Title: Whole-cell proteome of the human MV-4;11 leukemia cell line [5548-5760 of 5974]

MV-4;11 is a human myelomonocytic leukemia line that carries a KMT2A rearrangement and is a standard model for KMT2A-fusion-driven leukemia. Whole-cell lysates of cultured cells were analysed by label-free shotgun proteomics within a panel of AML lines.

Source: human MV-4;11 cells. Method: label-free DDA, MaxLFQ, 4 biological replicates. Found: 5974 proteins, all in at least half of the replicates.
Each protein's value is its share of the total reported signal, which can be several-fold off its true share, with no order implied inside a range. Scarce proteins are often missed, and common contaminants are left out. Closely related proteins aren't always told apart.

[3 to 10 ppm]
{"symbol": "ACSL5", "accession": "Q9ULC5", "protein_name": "Long-chain-fatty-acid--CoA ligase 5"}
{"symbol": "ACSS1", "accession": "Q9NUB1", "protein_name": "Acetyl-coenzyme A synthetase 2-like, mitochondrial"}
{"symbol": "AK1", "accession": "P00568", "protein_name": "Adenylate kinase isoenzyme 1"}
{"symbol": "ALKBH3", "accession": "Q96Q83", "protein_name": "Alpha-ketoglutarate-dependent dioxygenase alkB homolog 3"}
{"symbol": "AMDHD2", "accession": "Q9Y303", "protein_name": "N-acetylglucosamine-6-phosphate deacetylase"}
{"symbol": "ANAPC16", "accession": "Q96DE5", "protein_name": "Anaphase-promoting complex subunit 16"}
{"symbol": "AP3M2", "accession": "P53677", "protein_name": "AP-3 complex subunit mu-2"}
{"symbol": "ATPAF1", "accession": "Q5TC12", "protein_name": "ATP synthase mitochondrial F1 complex assembly factor 1"}
{"symbol": "B3GNT2", "accession": "Q9NY97", "protein_name": "N-acetyllactosaminide beta-1,3-N-acetylglucosaminyltransferase 2"}
{"symbol": "BRAF", "accession": "P15056", "protein_name": "Serine/threonine-protein kinase B-raf"}
{"symbol": "BSDC1", "accession": "Q9NW68", "protein_name": "BSD domain-containing protein 1"}
{"symbol": "BTBD2", "accession": "Q9BX70", "protein_name": "BTB/POZ domain-containing protein 2"}
{"symbol": "C1orf52", "accession": "Q8N6N3", "protein_name": "UPF0690 protein C1orf52"}
{"symbol": "C2orf69", "accession": "Q8N8R5", "protein_name": "Mitochondrial protein C2orf69"}
{"symbol": "CA8", "accession": "P35219", "protein_name": "Carbonic anhydrase-related protein"}
{"symbol": "CDC7", "accession": "O00311", "protein_name": "Cell division cycle 7-related protein kinase"}
{"symbol": "CDCA7L", "accession": "Q96GN5", "protein_name": "Cell division cycle-associated 7-like protein"}
{"symbol": "CDKN1B", "accession": "P46527", "protein_name": "Cyclin-dependent kinase inhibitor 1B"}
{"symbol": "CEP76", "accession": "Q8TAP6", "protein_name": "Centrosomal protein of 76 kDa"}
{"symbol": "CHKA", "accession": "P35790", "protein_name": "Choline kinase alpha"}
{"symbol": "CHML", "accession": "P26374", "protein_name": "Rab proteins geranylgeranyltransferase component A 2"}
{"symbol": "CHPF2", "accession": "Q9P2E5", "protein_name": "Chondroitin sulfate glucuronyltransferase"}
{"symbol": "CHSY1", "accession": "Q86X52", "protein_name": "Chondroitin sulfate synthase 1"}
{"symbol": "CHTF8", "accession": "P0CG13", "protein_name": "Chromosome transmission fidelity protein 8 homolog"}
{"symbol": "CLCC1", "accession": "Q96S66", "protein_name": "Chloride channel CLIC-like protein 1"}
{"symbol": "CLK2", "accession": "P49760", "protein_name": "Dual specificity protein kinase CLK2"}
{"symbol": "CLN5", "accession": "O75503", "protein_name": "Bis(monoacylglycero)phosphate synthase CLN5"}
{"symbol": "CNOT8", "accession": "Q9UFF9", "protein_name": "CCR4-NOT transcription complex subunit 8"}
{"symbol": "CPNE8", "accession": "Q86YQ8", "protein_name": "Copine-8"}
{"symbol": "CRADD", "accession": "P78560", "protein_name": "Death domain-containing protein CRADD"}
{"symbol": "CSNK1E", "accession": "P49674", "protein_name": "Casein kinase I isoform epsilon"}
{"symbol": "CST7", "accession": "O76096", "protein_name": "Cystatin-F"}
{"symbol": "CTH", "accession": "P32929", "protein_name": "Cystathionine gamma-lyase"}
{"symbol": "CYTH1", "accession": "Q15438", "protein_name": "Cytohesin-1"}
{"symbol": "DENND1A", "accession": "Q8TEH3", "protein_name": "DENN domain-containing protein 1A"}
{"symbol": "DHX32", "accession": "Q7L7V1", "protein_name": "Putative pre-mRNA-splicing factor ATP-dependent RNA helicase DHX32"}
{"symbol": "DMXL2", "accession": "Q8TDJ6", "protein_name": "DmX-like protein 2"}
{"symbol": "DPP8", "accession": "Q6V1X1", "protein_name": "Dipeptidyl peptidase 8"}
{"symbol": "ECT2", "accession": "Q9H8V3", "protein_name": "Protein ECT2"}
{"symbol": "EGFL7", "accession": "Q9UHF1", "protein_name": "Epidermal growth factor-like protein 7"}
{"symbol": "EHHADH", "accession": "Q08426", "protein_name": "Peroxisomal bifunctional enzyme"}
{"symbol": "FBRS", "accession": "Q9HAH7", "protein_name": "Probable fibrosin-1"}
{"symbol": "FBXO38", "accession": "Q6PIJ6", "protein_name": "F-box only protein 38"}
{"symbol": "FOXP4", "accession": "Q8IVH2", "protein_name": "Forkhead box protein P4"}
{"symbol": "FRMD8", "accession": "Q9BZ67", "protein_name": "FERM domain-containing protein 8"}
{"symbol": "GAN", "accession": "Q9H2C0", "protein_name": "Gigaxonin"}
{"symbol": "GDPGP1", "accession": "Q6ZNW5", "protein_name": "GDP-D-glucose phosphorylase 1"}
{"symbol": "GSTCD", "accession": "Q8NEC7", "protein_name": "Glutathione S-transferase C-terminal domain-containing protein"}
{"symbol": "GTPBP8", "accession": "Q8N3Z3", "protein_name": "GTP-binding protein 8"}
{"symbol": "HAUS2", "accession": "Q9NVX0", "protein_name": "HAUS augmin-like complex subunit 2"}
{"symbol": "HDAC10", "accession": "Q969S8", "protein_name": "Polyamine deacetylase HDAC10"}
{"symbol": "HLCS", "accession": "P50747", "protein_name": "Biotin--protein ligase"}
{"symbol": "HMGCR", "accession": "P04035", "protein_name": "3-hydroxy-3-methylglutaryl-coenzyme A reductase"}
{"symbol": "INO80E", "accession": "Q8NBZ0", "protein_name": "INO80 complex subunit E"}
{"symbol": "ITGAV", "accession": "P06756", "protein_name": "Integrin alpha-V"}
{"symbol": "JAK2", "accession": "O60674", "protein_name": "Tyrosine-protein kinase JAK2"}
{"symbol": "JARID2", "accession": "Q92833", "protein_name": "Protein Jumonji"}
{"symbol": "JTB", "accession": "O76095", "protein_name": "Protein JTB"}
{"symbol": "KAT5", "accession": "Q92993", "protein_name": "Histone acetyltransferase KAT5"}
{"symbol": "KBTBD4", "accession": "Q9NVX7", "protein_name": "Kelch repeat and BTB domain-containing protein 4"}
{"symbol": "KCTD18", "accession": "Q6PI47", "protein_name": "BTB/POZ domain-containing protein KCTD18"}
{"symbol": "KIAA0319L", "accession": "Q8IZA0", "protein_name": "Dyslexia-associated protein KIAA0319-like protein"}
{"symbol": "KNSTRN", "accession": "Q9Y448", "protein_name": "Small kinetochore-associated protein"}
{"symbol": "LIN54", "accession": "Q6MZP7", "protein_name": "Protein lin-54 homolog"}
{"symbol": "LMCD1", "accession": "Q9NZU5", "protein_name": "LIM and cysteine-rich domains protein 1"}
{"symbol": "LRRC8A", "accession": "Q8IWT6", "protein_name": "Volume-regulated anion channel subunit LRRC8A"}
{"symbol": "MALT1", "accession": "Q9UDY8", "protein_name": "Mucosa-associated lymphoid tissue lymphoma translocation protein 1"}
{"symbol": "MAP3K21", "accession": "Q5TCX8", "protein_name": "Mitogen-activated protein kinase kinase kinase 21"}
{"symbol": "MEAK7", "accession": "Q6P9B6", "protein_name": "MTOR-associated protein MEAK7"}
{"symbol": "MFSD12", "accession": "Q6NUT3", "protein_name": "Major facilitator superfamily domain-containing protein 12"}
{"symbol": "MPLKIP", "accession": "Q8TAP9", "protein_name": "M-phase-specific PLK1-interacting protein"}
{"symbol": "MRM2", "accession": "Q9UI43", "protein_name": "rRNA methyltransferase 2, mitochondrial"}
{"symbol": "NBR1", "accession": "Q14596", "protein_name": "Next to BRCA1 gene 1 protein"}
{"symbol": "NECAP1", "accession": "Q8NC96", "protein_name": "Adaptin ear-binding coat-associated protein 1"}
{"symbol": "NRROS", "accession": "Q86YC3", "protein_name": "Transforming growth factor beta activator LRRC33"}
{"symbol": "NXN", "accession": "Q6DKJ4", "protein_name": "Nucleoredoxin"}
{"symbol": "OAS3", "accession": "Q9Y6K5", "protein_name": "2'-5'-oligoadenylate synthase 3"}
{"symbol": "OGFOD3", "accession": "Q6PK18", "protein_name": "2-oxoglutarate and iron-dependent oxygenase domain-containing protein 3"}
{"symbol": "ORMDL2", "accession": "Q53FV1", "protein_name": "ORM1-like protein 2"}
{"symbol": "P2RX4", "accession": "Q99571", "protein_name": "P2X purinoceptor 4"}
{"symbol": "PODXL", "accession": "O00592", "protein_name": "Podocalyxin"}
{"symbol": "POFUT2", "accession": "Q9Y2G5", "protein_name": "GDP-fucose protein O-fucosyltransferase 2"}
{"symbol": "PPCDC", "accession": "Q96CD2", "protein_name": "Phosphopantothenoylcysteine decarboxylase"}
{"symbol": "PPIP5K1", "accession": "Q6PFW1", "protein_name": "Inositol hexakisphosphate and diphosphoinositol-pentakisphosphate kinase 1"}
{"symbol": "PRDM10", "accession": "Q9NQV6", "protein_name": "PR domain zinc finger protein 10"}
{"symbol": "PRKAR1B", "accession": "P31321", "protein_name": "cAMP-dependent protein kinase type I-beta regulatory subunit"}
{"symbol": "PRMT9", "accession": "Q6P2P2", "protein_name": "Protein arginine N-methyltransferase 9"}
{"symbol": "PUSL1", "accession": "Q8N0Z8", "protein_name": "tRNA pseudouridine synthase-like 1"}
{"symbol": "R3HCC1", "accession": "Q9Y3T6", "protein_name": "R3H and coiled-coil domain-containing protein 1"}
{"symbol": "RAB22A", "accession": "Q9UL26", "protein_name": "Ras-related protein Rab-22A"}
{"symbol": "RAB23", "accession": "Q9ULC3", "protein_name": "Ras-related protein Rab-23"}
{"symbol": "RAB39A", "accession": "Q14964", "protein_name": "Ras-related protein Rab-39A"}
{"symbol": "RFXANK", "accession": "O14593", "protein_name": "DNA-binding protein RFXANK"}
{"symbol": "RFXAP", "accession": "O00287", "protein_name": "Regulatory factor X-associated protein"}
{"symbol": "RIN1", "accession": "Q13671", "protein_name": "Ras and Rab interactor 1"}
{"symbol": "SCAI", "accession": "Q8N9R8", "protein_name": "Protein SCAI"}
{"symbol": "SDHAF4", "accession": "Q5VUM1", "protein_name": "Succinate dehydrogenase assembly factor 4, mitochondrial"}
{"symbol": "SENP7", "accession": "Q9BQF6", "protein_name": "Sentrin-specific protease 7"}
{"symbol": "SEPTIN3", "accession": "Q9UH03", "protein_name": "Neuronal-specific septin-3"}
{"symbol": "SIGIRR", "accession": "Q6IA17", "protein_name": "Single Ig IL-1-related receptor"}
{"symbol": "SIN3B", "accession": "O75182", "protein_name": "Paired amphipathic helix protein Sin3b"}
{"symbol": "SLC5A3", "accession": "P53794", "protein_name": "Sodium/myo-inositol cotransporter"}
{"symbol": "SLC66A2", "accession": "Q8N2U9", "protein_name": "Solute carrier family 66 member 2"}
{"symbol": "SMG6", "accession": "Q86US8", "protein_name": "Telomerase-binding protein EST1A"}
{"symbol": "SNX30", "accession": "Q5VWJ9", "protein_name": "Sorting nexin-30"}
{"symbol": "SNX4", "accession": "O95219", "protein_name": "Sorting nexin-4"}
{"symbol": "SP2", "accession": "Q02086", "protein_name": "Transcription factor Sp2"}
{"symbol": "SPPL2B", "accession": "Q8TCT7", "protein_name": "Signal peptide peptidase-like 2B"}
{"symbol": "SPTY2D1", "accession": "Q68D10", "protein_name": "Protein SPT2 homolog"}
{"symbol": "STK11", "accession": "Q15831", "protein_name": "Serine/threonine-protein kinase STK11"}
{"symbol": "STK32C", "accession": "Q86UX6", "protein_name": "Serine/threonine-protein kinase 32C"}
{"symbol": "TADA1", "accession": "Q96BN2", "protein_name": "Transcriptional adapter 1"}
{"symbol": "TARS3", "accession": "A2RTX5", "protein_name": "Threonine--tRNA ligase 2, cytoplasmic"}
{"symbol": "TBC1D1", "accession": "Q86TI0", "protein_name": "TBC1 domain family member 1"}
{"symbol": "TENT2", "accession": "Q6PIY7", "protein_name": "Poly(A) RNA polymerase GLD2"}
{"symbol": "THBD", "accession": "P07204", "protein_name": "Thrombomodulin"}
{"symbol": "THEMIS2", "accession": "Q5TEJ8", "protein_name": "Protein THEMIS2"}
{"symbol": "TM7SF3", "accession": "Q9NS93", "protein_name": "Transmembrane 7 superfamily member 3"}
{"symbol": "TMEM222", "accession": "Q9H0R3", "protein_name": "Transmembrane protein 222"}
{"symbol": "TMEM223", "accession": "A0PJW6", "protein_name": "Transmembrane protein 223"}
{"symbol": "TNFAIP3", "accession": "P21580", "protein_name": "Tumor necrosis factor alpha-induced protein 3"}
{"symbol": "TRUB2", "accession": "O95900", "protein_name": "Pseudouridylate synthase TRUB2, mitochondrial"}
{"symbol": "VPS37B", "accession": "Q9H9H4", "protein_name": "Vacuolar protein sorting-associated protein 37B"}
{"symbol": "WDFY2", "accession": "Q96P53", "protein_name": "WD repeat and FYVE domain-containing protein 2"}
{"symbol": "WRAP53", "accession": "Q9BUR4", "protein_name": "Telomerase Cajal body protein 1"}
{"symbol": "XYLB", "accession": "O75191", "protein_name": "Xylulose kinase"}
{"symbol": "ZDHHC13", "accession": "Q8IUH4", "protein_name": "Palmitoyltransferase ZDHHC13"}
{"symbol": "ZFTRAF1", "accession": "P0DTL6", "protein_name": "Zinc finger TRAF-type-containing protein 1"}
{"symbol": "ZFX/ZFY", "accession": "P17010", "protein_name": "Zinc finger X-chromosomal protein"}
{"symbol": "ZHX3", "accession": "Q9H4I2", "protein_name": "Zinc fingers and homeoboxes protein 3"}
{"symbol": "ZNF362", "accession": "Q5T0B9", "protein_name": "Zinc finger protein 362"}
{"symbol": "ZNF618", "accession": "Q5T7W0", "protein_name": "Zinc finger protein 618"}
{"symbol": "ZNF668", "accession": "Q96K58", "protein_name": "Zinc finger protein 668"}
{"symbol": "ZYG11B", "accession": "Q9C0D3", "protein_name": "Protein zyg-11 homolog B"}

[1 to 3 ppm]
{"gene": "ADAM9", "accession": "Q13443", "protein": "Disintegrin and metalloproteinase domain-containing protein 9"}
{"gene": "AKR1C2", "accession": "P52895", "protein": "Aldo-keto reductase family 1 member C2"}
{"gene": "ANKRD16", "accession": "Q6P6B7", "protein": "Ankyrin repeat domain-containing protein 16"}
{"gene": "AP3S2/ARPIN", "accession": "P59780", "protein": "AP-3 complex subunit sigma-2"}
{"gene": "AP5B1", "accession": "Q2VPB7", "protein": "AP-5 complex subunit beta-1"}
{"gene": "APOL2", "accession": "Q9BQE5", "protein": "Apolipoprotein L2"}
{"gene": "ARHGAP44", "accession": "Q17R89", "protein": "Rho GTPase-activating protein 44"}
{"gene": "ATP11C", "accession": "Q8NB49", "protein": "Phospholipid-transporting ATPase IG"}
{"gene": "AUH", "accession": "Q13825", "protein": "Methylglutaconyl-CoA hydratase, mitochondrial"}
{"gene": "BAK1", "accession": "Q16611", "protein": "Bcl-2 homologous antagonist/killer"}
{"gene": "C15orf61", "accession": "A6NNL5", "protein": "Uncharacterized protein C15orf61"}
{"gene": "CASP10", "accession": "Q92851", "protein": "Caspase-10"}
{"gene": "CAVIN2", "accession": "O95810", "protein": "Caveolae-associated protein 2"}
{"gene": "CD38", "accession": "P28907", "protein": "ADP-ribosyl cyclase/cyclic ADP-ribose hydrolase 1"}
{"gene": "CEP120", "accession": "Q8N960", "protein": "Centrosomal protein of 120 kDa"}
{"gene": "DIAPH3", "accession": "Q9NSV4", "protein": "Protein diaphanous homolog 3"}
{"gene": "DUSP11", "accession": "O75319", "protein": "RNA/RNP complex-1-interacting phosphatase"}
{"gene": "ECM1", "accession": "Q16610", "protein": "Extracellular matrix protein 1"}
{"gene": "ELOVL5", "accession": "Q9NYP7", "protein": "Very long chain fatty acid elongase 5"}
{"gene": "ERAP2", "accession": "Q6P179", "protein": "Endoplasmic reticulum aminopeptidase 2"}
{"gene": "FAM117B", "accession": "Q6P1L5", "protein": "Protein FAM117B"}
{"gene": "FAM83H", "accession": "Q6ZRV2", "protein": "Protein FAM83H"}
{"gene": "FANCA", "accession": "O15360", "protein": "Fanconi anemia group A protein"}
{"gene": "FCHSD1", "accession": "Q86WN1", "protein": "F-BAR and double SH3 domains protein 1"}
{"gene": "FCSK", "accession": "Q8N0W3", "protein": "L-fucose kinase"}
{"gene": "FOXP2", "accession": "O15409", "protein": "Forkhead box protein P2"}
{"gene": "GATAD1", "accession": "Q8WUU5", "protein": "GATA zinc finger domain-containing protein 1"}
{"gene": "HMBOX1", "accession": "Q6NT76", "protein": "Homeobox-containing protein 1"}
{"gene": "HSPG2", "accession": "P98160", "protein": "Basement membrane-specific heparan sulfate proteoglycan core protein"}
{"gene": "HYCC1", "accession": "Q9BYI3", "protein": "Hyccin"}
{"gene": "IL32", "accession": "P24001", "protein": "Interleukin-32"}
{"gene": "INPP5K", "accession": "Q9BT40", "protein": "Inositol polyphosphate 5-phosphatase K"}
{"gene": "KCTD12", "accession": "Q96CX2", "protein": "BTB/POZ domain-containing protein KCTD12"}
{"gene": "LARP1B", "accession": "Q659C4", "protein": "La-related protein 1B"}
{"gene": "MAD2L1BP", "accession": "Q15013", "protein": "MAD2L1-binding protein"}
{"gene": "MAPK7", "accession": "Q13164", "protein": "Mitogen-activated protein kinase 7"}
{"gene": "MCEMP1", "accession": "Q8IX19", "protein": "Mast cell-expressed membrane protein 1"}
{"gene": "METTL15", "accession": "A6NJ78", "protein": "12S rRNA N(4)-cytidine methyltransferase METTL15"}
{"gene": "METTL5", "accession": "Q9NRN9", "protein": "rRNA N(6)-adenosine-methyltransferase METTL5"}
{"gene": "MRPS21", "accession": "P82921", "protein": "Small ribosomal subunit protein bS21m"}
{"gene": "NAA38", "accession": "Q9BRA0", "protein": "N-alpha-acetyltransferase 38, NatC auxiliary subunit"}
{"gene": "OSGEPL1", "accession": "Q9H4B0", "protein": "tRNA N6-adenosine threonylcarbamoyltransferase, mitochondrial"}
{"gene": "PEAK3", "accession": "Q6ZS72", "protein": "Protein PEAK3"}
{"gene": "PEX1", "accession": "O43933", "protein": "Peroxisomal ATPase PEX1"}
{"gene": "RAC3", "accession": "P60763", "protein": "Ras-related C3 botulinum toxin substrate 3"}
{"gene": "RAD51C", "accession": "O43502", "protein": "DNA repair protein RAD51 homolog 3"}
{"gene": "RASAL1", "accession": "O95294", "protein": "RasGAP-activating-like protein 1"}
{"gene": "RASSF4", "accession": "Q9H2L5", "protein": "Ras association domain-containing protein 4"}
{"gene": "RMI1", "accession": "Q9H9A7", "protein": "RecQ-mediated genome instability protein 1"}
{"gene": "RNF13", "accession": "O43567", "protein": "E3 ubiquitin-protein ligase RNF13"}
{"gene": "RPP14", "accession": "O95059", "protein": "Ribonuclease P protein subunit p14"}
{"gene": "RRN3", "accession": "Q9NYV6", "protein": "RNA polymerase I-specific transcription initiation factor RRN3"}
{"gene": "SARDH", "accession": "Q9UL12", "protein": "Sarcosine dehydrogenase, mitochondrial"}
{"gene": "SASH1", "accession": "O94885", "protein": "SAM and SH3 domain-containing protein 1"}
{"gene": "SDHAF2", "accession": "Q9NX18", "protein": "Succinate dehydrogenase assembly factor 2, mitochondrial"}
{"gene": "SEPSECS", "accession": "Q9HD40", "protein": "O-phosphoseryl-tRNA(Sec) selenium transferase"}
{"gene": "SERGEF", "accession": "Q9UGK8", "protein": "Secretion-regulating guanine nucleotide exchange factor"}
{"gene": "SLC12A4", "accession": "Q9UP95", "protein": "Solute carrier family 12 member 4"}
{"gene": "SLC30A5", "accession": "Q8TAD4", "protein": "Proton-coupled zinc antiporter SLC30A5"}
{"gene": "SPTB", "accession": "P11277", "protein": "Spectrin beta chain, erythrocytic"}
{"gene": "STBD1", "accession": "O95210", "protein": "Starch-binding domain-containing protein 1"}
{"gene": "STRADA", "accession": "Q7RTN6", "protein": "STE20-related kinase adapter protein alpha"}
{"gene": "TANGO6", "accession": "Q9C0B7", "protein": "Transport and Golgi organization protein 6 homolog"}
{"gene": "TCF12", "accession": "Q99081", "protein": "Transcription factor 12"}
{"gene": "TGFBRAP1", "accession": "Q8WUH2", "protein": "Transforming growth factor-beta receptor-associated protein 1"}
{"gene": "TMEM230", "accession": "Q96A57", "protein": "Transmembrane protein 230"}
{"gene": "TMUB1", "accession": "Q9BVT8", "protein": "Transmembrane and ubiquitin-like domain-containing protein 1"}
{"gene": "TOMM40L", "accession": "Q969M1", "protein": "Mitochondrial import receptor subunit TOM40B"}
{"gene": "TRIOBP", "accession": "Q9H2D6", "protein": "TRIO and F-actin-binding protein"}
{"gene": "UBAP1", "accession": "Q9NZ09", "protein": "Ubiquitin-associated protein 1"}
{"gene": "UPF3A", "accession": "Q9H1J1", "protein": "Regulator of nonsense transcripts 3A"}
{"gene": "WASHC2C", "accession": "Q9Y4E1", "protein": "WASH complex subunit 2C"}
{"gene": "YIPF3", "accession": "Q9GZM5", "protein": "Protein YIPF3"}
{"gene": "ZBTB14", "accession": "O43829", "protein": "Zinc finger and BTB domain-containing protein 14"}
{"gene": "ZKSCAN8", "accession": "Q15776", "protein": "Zinc finger protein with KRAB and SCAN domains 8"}
{"gene": "ZMYND11", "accession": "Q15326", "protein": "Zinc finger MYND domain-containing protein 11"}
{"gene": "ZNF121", "accession": "P58317", "protein": "Zinc finger protein 121"}
{"gene": "ZNF385A", "accession": "Q96PM9", "protein": "Zinc finger protein 385A"}
{"gene": "ZNHIT3", "accession": "Q15649", "protein": "Zinc finger HIT domain-containing protein 3"}